Title: Proteome of human CYLD cutaneous syndrome keratinocytes after insulin receptor shRNA knockdown

Primary keratinocytes from people with CYLD cutaneous syndrome were transduced with a lentiviral shRNA against the insulin receptor (INSR) or with a non-targeting control shRNA. INSR is a receptor tyrosine kinase that drives PI3K–AKT and MAPK signalling in response to insulin and, more weakly, IGFs. Whole-cell lysates were compared by label-free DIA mass spectrometry.

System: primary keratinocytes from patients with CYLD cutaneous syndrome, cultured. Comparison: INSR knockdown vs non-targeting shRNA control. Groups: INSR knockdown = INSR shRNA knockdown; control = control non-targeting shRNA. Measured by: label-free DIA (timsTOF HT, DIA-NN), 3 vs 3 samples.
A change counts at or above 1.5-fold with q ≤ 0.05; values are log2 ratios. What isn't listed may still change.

Of 3674 proteins compared, 1 was higher and none lower in “INSR knockdown” than in “control”.

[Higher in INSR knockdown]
Symbol	Description	Log2 fold change
CHMP5	Charged multivesicular body protein 5	+1.3

Knocking down INSR changed few proteins detectably under these culture conditions. CHMP5, which rises, is a component of the ESCRT-III machinery that forms multivesicular bodies.